**STAT2 – Signal transducer and activator of transcription 2 in Homo sapiens [P52630] (entries 1 to 219 of 658)**

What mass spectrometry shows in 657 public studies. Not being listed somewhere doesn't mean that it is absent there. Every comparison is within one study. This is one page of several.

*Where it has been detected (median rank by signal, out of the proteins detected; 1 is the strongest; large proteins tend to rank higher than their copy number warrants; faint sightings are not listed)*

- HFFF2 cells [rank 790 of 6700 (1 study)]
- mesangial cells [rank 850 of 6800 (1 study)]
- osteoblasts [rank 1000 of 7100 (1 study)]
- MCF7-TR cells [rank 710 of 3100 (1 study)]
- synovial fibroblasts [rank 1000 of 6000 (1 study)]
- HFFF-TERT fibroblasts (Homo sapiens with human cytomegalovirus) [rank 1000 of 5800 (1 study)]
- cholangiocytes [rank 1200 of 7500 (1 study)]
- thymus [rank 800 of 3100 (1 study)]
- lentoid bodies [rank 1400 of 8700 (1 study)]
- HFF-1 cells (Homo sapiens with Human betaherpesvirus 5) [rank 1100 of 5100 (1 study)]
- HFFF-TERT fibroblasts [rank 1200 of 6900 (2 studies, 1000 to 1400)]
- gingival fibroblasts (Homo sapiens with Human alphaherpesvirus 1) [rank 1100 of 5200 (1 study)]
- pericytes [rank 1200 of 6500 (1 study)]
- fibroblasts (Homo sapiens with Murine respirovirus) [rank 1300 of 7300 (1 study)]
- meibomian gland carcinoma cells [rank 960 of 3800 (1 study)]
- foreskin fibroblasts [rank 1100 of 5100 (2 studies, 1100 to 1200)]
- lymphoblastoid cells [rank 950 of 3600 (2 studies, 690 to 1200)]
- intestine [rank 820 of 2600 (1 study)]
- bone marrow mesenchymal progenitor cells [rank 980 of 3500 (1 study)]
- OCI-Ly1 cells [rank 1500 of 7900 (1 study)]
- hepatic stellate cells [rank 1300 of 6400 (1 study)]
- dental pulp stem cells [rank 1100 of 4400 (1 study)]
- Tig120 fibroblasts [rank 1000 of 3500 (1 study)]
- JeKo-1 cells [rank 1300 of 5500 (1 study)]
- pericytes (Homo sapiens with Human immunodeficiency virus 1 with Severe acute respiratory syndrome coronavirus 2) [rank 1400 of 6500 (1 study)]
- pericytes (Homo sapiens with Severe acute respiratory syndrome coronavirus 2) [rank 1400 of 6500 (1 study)]
- HFFF-TERT fibroblasts (Homo sapiens with Vaccinia virus) [rank 1500 of 6900 (2 studies, 1200 to 1800)]
- olfactory neuroepithelial cells [rank 970 of 2900 (1 study)]
- dermal fibroblasts [rank 1400 of 5700 (9 studies, middle half 1000 to 2200)]
- macrophages [rank 1100 of 3600 (2 studies, 980 to 1200)]
- ovarian tumor [rank 1600 of 7300 (3 studies, 1500 to 2300)]
- monocyte-derived macrophages [rank 1400 of 5700 (5 studies, 1200 to 2300)]
- SCC13 cells [rank 1300 of 4400 (1 study)]
- intermediate monocytes [rank 1200 of 4100 (1 study)]
- HFFF-TERT fibroblasts (Homo sapiens with Human betaherpesvirus 5) [rank 1500 of 6200 (1 study)]
- NCI-H929 cells [rank 1800 of 8500 (1 study)]
- CD4+ T cells [rank 1800 of 7700 (3 studies, 1400 to 3600)]
- pleura [rank 1500 of 5500 (1 study)]
- SET-2 cells [rank 1600 of 5900 (1 study)]
- head and neck squamous cell carcinoma tumor [rank 2000 of 9200 (1 study)]
- low-grade serous ovarian carcinoma cell lines [rank 1500 of 5500 (1 study)]
- CHME3 cells [rank 1300 of 3800 (1 study)]
- skeletal muscle myotubes [rank 1200 of 3400 (2 studies, 1000 to 1500)]
- pancreatic tumor stroma [rank 930 of 1900 (1 study)]
- IMR-90 cells [rank 1800 of 7500 (1 study)]
- monocytes [rank 1200 of 3400 (2 studies, 630 to 1900)]
- mesenchymal stem cells [rank 1700 of 6300 (3 studies, 1500 to 2200)]
- AMO-1 cells [rank 1600 of 5300 (1 study)]
- cancer-associated fibroblasts [rank 1800 of 6700 (2 studies, 1100 to 2500)]
- oral squamous cell carcinoma [rank 1500 of 4600 (1 study)]
- iPSC-derived astrocytes (Homo sapiens with JC polyomavirus) [rank 1900 of 7600 (1 study)]
- HGEK-16 gingival keratinocytes (Homo sapiens with Aggregatibacter aphrophilus with Aggregatibacter actinomycetemcomitans) [rank 1300 of 3300 (1 study)]
- LM2 cells [rank 1900 of 7400 (1 study)]
- soleus muscle [rank 1700 of 5800 (1 study)]
- RPE1 cells [rank 1600 of 5100 (2 studies, 1100 to 2100)]
- AML cells [rank 1800 of 6000 (3 studies, 1100 to 3500)]
- skin fibroblasts [rank 1400 of 4100 (9 studies, middle half 920 to 2100)]
- kidney tubular epithelial cells [rank 2200 of 9200 (1 study)]
- MRC-5 cells [rank 1800 of 5900 (1 study)]
- iPSC-derived astrocytes [rank 1900 of 6800 (4 studies, 1900 to 3500)]
- Panc 10.05 cells [rank 1700 of 5500 (1 study)]
- U-87 MG cells [rank 2000 of 7400 (3 studies, 1300 to 3100)]
- GAMG cells [rank 2000 of 7000 (2 studies, 1800 to 2100)]
- melanoma [rank 2000 of 7300 (3 studies, 1600 to 3000)]
- D283 Med cells [rank 2300 of 9600 (1 study)]
- renal proximal tubular epithelial cells (Homo sapiens with BK polyomavirus) [rank 2100 of 7500 (1 study)]
- sputum [rank 1200 of 2600 (1 study)]
- renal proximal tubular epithelial cells [rank 2100 of 7500 (1 study)]
- sperm [rank 1700 of 5000 (3 studies, 1100 to 4600)]
- prostate tumor orthograft (Homo sapiens with Mus musculus) [rank 1400 of 3100 (1 study)]
- KGN cells [rank 1600 of 4100 (3 studies, 1200 to 2200)]
- RC-K8 cells [rank 2200 of 7800 (1 study)]
- organotypic epidermis [rank 2000 of 6700 (1 study)]
- ML-2 cells [rank 1900 of 5800 (1 study)]
- SK-MEL-2 cells [rank 2000 of 6600 (1 study)]
- pancreatic tumor [rank 1800 of 5100 (4 studies, 1500 to 2400)]
- THP-1 cells (Homo sapiens with Mycobacterium marinum) [rank 1400 of 3100 (1 study)]
- MM.1S cells [rank 1900 of 5900 (7 studies, 890 to 2800)]
- circulating osteoprogenitor cells [rank 1400 of 2900 (1 study)]
- bone marrow mesenchymal stromal cells [rank 1800 of 4800 (2 studies, 1400 to 2100)]
- glioblastoma cells [rank 2200 of 7200 (3 studies, 2000 to 2700)]
- coronary artery smooth muscle cells [rank 1500 of 3600 (2 studies, 1400 to 1700)]
- CD8+ T cells [rank 1300 of 2600 (1 study)]
- hTERT RPE-1 cells [rank 2200 of 7100 (3 studies, 1300 to 2500)]
- Calu-3 cells (Homo sapiens with Severe acute respiratory syndrome coronavirus 2) [rank 2300 of 7400 (4 studies, 1900 to 3600)]
- U251 cells [rank 2200 of 6600 (2 studies, 2000 to 2300)]
- bone marrow mesenchymal stem cells [rank 2000 of 5500 (2 studies, 1600 to 2300)]
- neutrophils [rank 1700 of 3900 (2 studies, 600 to 2700)]
- SW1990 cells [rank 2200 of 7000 (1 study)]
- H226 cells [rank 1500 of 3100 (1 study)]
- NCI-H1568 cells [rank 2300 of 7200 (1 study)]
- skin [rank 1800 of 4700 (5 studies, 400 to 3400)]
- SaOS-2 cells [rank 2200 of 7000 (1 study)]
- MRC-5 cells (Homo sapiens with Simian adenovirus Y25 with Severe acute respiratory syndrome coronavirus 2) [rank 2100 of 5900 (1 study)]
- TT cells [rank 2400 of 8100 (1 study)]
- OKF6/TERT1 cells [rank 1800 of 4100 (1 study)]
- LS1034 cells [rank 2400 of 7900 (1 study)]
- MV4-11 cells [rank 2200 of 6700 (5 studies, 2000 to 3100)]
- AML blasts [rank 2100 of 5800 (2 studies, 1700 to 2500)]
- WM239A cells [rank 2300 of 7200 (1 study)]
- HFF-1 cells [rank 1900 of 4700 (4 studies, 1400 to 2100)]
- colon submucosa/wall [rank 1500 of 3000 (1 study)]
- BJ-5ta cells [rank 2200 of 6400 (1 study)]
- SeAx cells [rank 1600 of 3500 (1 study)]
- liver sinusoidal endothelial cells [rank 2300 of 6800 (1 study)]
- high-grade glioma [rank 1900 of 4600 (1 study)]
- fibroblasts [rank 2300 of 6800 (5 studies, 1300 to 2600)]
- NALM-6 cells [rank 2500 of 8100 (1 study)]
- trophectoderm stem cells [rank 1500 of 3000 (1 study)]
- metastatic pancreatic ductal adenocarcinoma tumor [rank 2300 of 7000 (1 study)]
- urothelial cells [rank 2400 of 7500 (1 study)]
- iPSC-derived microglia [rank 2300 of 6700 (2 studies, 1600 to 3000)]
- synovial membrane [rank 2300 of 7000 (1 study)]
- breast tumor [rank 1700 of 3700 (6 studies, 1100 to 2500)]
- urothelial cells (Homo sapiens with BK polyomavirus) [rank 2500 of 7500 (1 study)]
- HGEK-16 gingival keratinocytes [rank 1600 of 3100 (1 study)]
- valve interstitial cells [rank 2500 of 7600 (1 study)]
- EOL-1 cells [rank 2200 of 5900 (1 study)]
- MCF7 and T47D cells [rank 2500 of 7400 (1 study)]
- astrocytes [rank 1800 of 4000 (3 studies, 1600 to 2300)]
- bile duct [rank 2000 of 4600 (1 study)]
- COR-L24 cells [rank 2700 of 8500 (1 study)]
- pancreatic tumor epithelium [rank 1700 of 3200 (1 study)]
- bone marrow stromal stem cells [rank 1800 of 3700 (1 study)]
- SK-MEL-28 cells [rank 3100 of 11000 (1 study)]
- peripheral blood AML blasts [rank 2200 of 5500 (1 study)]
- low-density neutrophils [rank 1600 of 3100 (1 study)]
- THP-1 cells [rank 2300 of 6100 (10 studies, middle half 2200 to 2800)]
- RCC4 cells [rank 2400 of 6300 (1 study)]
- iPSC-derived macrophages [rank 2200 of 5300 (3 studies, 1600 to 2600)]
- lung [rank 2300 of 5800 (5 studies, 1500 to 3200)]
- tumor interstitial fluid [rank 1400 of 2200 (1 study)]
- pancreatic stellate cells [rank 2000 of 4200 (1 study)]
- pancreatic stroma [rank 1400 of 2000 (1 study)]
- MUTZ-3 cells [rank 2000 of 4200 (1 study)]
- cardiac fibroblasts [rank 1700 of 3200 (2 studies, 1300 to 2100)]
- tear fluid [rank 1700 of 3200 (2 studies, 1500 to 1900)]
- esophagus [rank 2300 of 5800 (3 studies, 890 to 3600)]
- BT40 cells [rank 2100 of 4600 (1 study)]
- vertebra bone marrow [rank 2300 of 5400 (1 study)]
- brown adipocytes [rank 1700 of 3100 (1 study)]
- tumor pericytes [rank 2300 of 5600 (1 study)]
- CD8+ CAR-T cells [rank 2500 of 6400 (1 study)]
- MNT-1 cells [rank 2400 of 5800 (2 studies, 1800 to 2900)]
- hepatocytes [rank 2100 of 4300 (6 studies, 1500 to 3000)]
- peripheral blood mononuclear cells [rank 2500 of 6100 (4 studies, 1900 to 2600)]
- umbilical vein endothelial cells [rank 2400 of 5900 (3 studies, 1100 to 3200)]
- monocytes (Homo sapiens with Zika virus) [rank 1700 of 2800 (1 study)]
- PC-3 cells [rank 2600 of 6400 (9 studies, middle half 2100 to 3300)]
- SNU-387 cells [rank 2500 of 6300 (2 studies, 1600 to 3500)]
- giant cell tumor of bone cells [rank 2700 of 7000 (1 study)]
- ARPE-19 cells [rank 2600 of 6600 (2 studies, 2500 to 2700)]
- Caco-2 cells [rank 2700 of 6800 (3 studies, 890 to 3000)]
- hESC-derived organoids [rank 2700 of 7200 (1 study)]
- HEL92.1.7 cells [rank 2500 of 5800 (1 study)]
- cultured adipocytes [rank 2500 of 6000 (1 study)]
- astrocytes (Homo sapiens with Severe acute respiratory syndrome coronavirus 2) [rank 2400 of 5600 (1 study)]
- skin tumor [rank 2600 of 6500 (1 study)]
- SD-1 cells [rank 2500 of 5700 (1 study)]
- JJN-3 cells [rank 3000 of 8400 (1 study)]
- SGBS preadipocytes [rank 1700 of 2600 (1 study)]
- peripheral blood leukemia cells [rank 2500 of 5600 (3 studies, 1800 to 4000)]
- 1321N1 cells [rank 3400 of 11000 (1 study)]
- breast [rank 2500 of 5900 (3 studies, 1600 to 4000)]
- NB4 cells [rank 2300 of 4900 (2 studies, 1100 to 3600)]
- SW1710 cells [rank 1700 of 2500 (1 study)]
- lung tumor [rank 2300 of 4700 (5 studies, 1600 to 3700)]
- dermal microvascular endothelial cells [rank 2700 of 6700 (2 studies, 2200 to 3300)]
- urothelial tumoroids [rank 2100 of 3800 (1 study)]
- liver [rank 2300 of 4900 (14 studies, middle half 2000 to 3000)]
- WI-38 cells [rank 1700 of 2500 (1 study)]
- iPSC-derived endothelial cells [rank 2800 of 6700 (1 study)]
- colorectal tumor [rank 2600 of 6100 (3 studies, 1600 to 3500)]
- HGEK-16 gingival keratinocytes (Homo sapiens with Aggregatibacter aphrophilus) [rank 1900 of 3300 (1 study)]
- HMy2.C1R cells [rank 3000 of 7700 (1 study)]
- OCI-AML2 cells [rank 2700 of 6100 (1 study)]
- HPAC cells [rank 2700 of 6100 (1 study)]
- iPSC-derived myoblasts [rank 2600 of 5700 (1 study)]
- chronic lymphocytic leukemia cells [rank 2100 of 3800 (3 studies, 1800 to 2700)]
- exocrine pancreas parenchyma [rank 2600 of 5900 (1 study)]
- Ramos cells [rank 2500 of 5500 (4 studies, 2200 to 2900)]
- NCI-H292 cells [rank 2600 of 6000 (1 study)]
- meninges [rank 1900 of 3100 (1 study)]
- placenta barrier model [rank 2900 of 7000 (1 study)]
- SIG-M5 cells [rank 2600 of 5800 (1 study)]
- CD8+ T cell clones [rank 1800 of 2800 (1 study)]
- skull [rank 2200 of 4200 (2 studies, 1900 to 2600)]
- primary hepatocytes [rank 2500 of 5400 (2 studies, 2300 to 2700)]
- Hs 578T cells [rank 2600 of 5500 (1 study)]
- LS180 cells [rank 3600 of 11000 (1 study)]
- keratinocytes [rank 2200 of 4200 (5 studies, 2000 to 3000)]
- Calu-3 cells [rank 3000 of 7400 (2 studies, 2100 to 3900)]
- skin organoid epidermis [rank 2900 of 7100 (1 study)]
- N/TERT keratinocytes [rank 2400 of 4700 (1 study)]
- osteosarcoma cells [rank 3000 of 7100 (1 study)]
- myoblasts [rank 2000 of 3400 (1 study)]
- mammary xenograft tumor (Homo sapiens with Mus musculus) [rank 3200 of 8100 (1 study)]
- K029A cells [rank 2900 of 6600 (1 study)]
- colon mucosa [rank 2400 of 4600 (2 studies, 2300 to 2500)]
- 1BR3-hTERT cells [rank 3000 of 7400 (1 study)]
- podocytes [rank 1900 of 2900 (1 study)]
- TIG-3 cells [rank 2900 of 6700 (1 study)]
- MDA-MB-231 cells [rank 2900 of 6800 (10 studies, middle half 2500 to 3900)]
- bronchial epithelial cells [rank 2600 of 5500 (1 study)]
- NCI-H838 cells [rank 2000 of 3100 (1 study)]
- BT-474 cells [rank 2800 of 6100 (3 studies, 2300 to 4300)]
- HFF-1 cells (Homo sapiens with Monkeypox virus) [rank 2000 of 3000 (1 study)]
- CD4+CCR6+ T cells [rank 2500 of 5000 (1 study)]
- astrocytes (Homo sapiens with Human immunodeficiency virus 1 with Severe acute respiratory syndrome coronavirus 2) [rank 2700 of 5600 (1 study)]
- pelvis bone marrow [rank 2700 of 5500 (1 study)]
- LNCaP cells [rank 2800 of 6000 (3 studies, 2300 to 3500)]
- Ewing sarcoma xenograft tumors (Homo sapiens with Mus musculus) [rank 2700 of 5600 (1 study)]
- RD cells [rank 3200 of 7700 (2 studies, 2800 to 3500)]
- Kasumi-1 cells [rank 2600 of 5200 (2 studies, 2600 to 2700)]
- KMS-34 cells [rank 2500 of 4700 (1 study)]
- RPMI-8226 cells [rank 2900 of 6200 (2 studies, 2800 to 2900)]
- AC16 cells [rank 2900 of 6500 (2 studies, 2400 to 3400)]
- CD34+ hematopoietic stem/progenitor cells [rank 3100 of 7000 (1 study)]
- MOLM-13 cells [rank 3200 of 7600 (2 studies, 2300 to 4100)]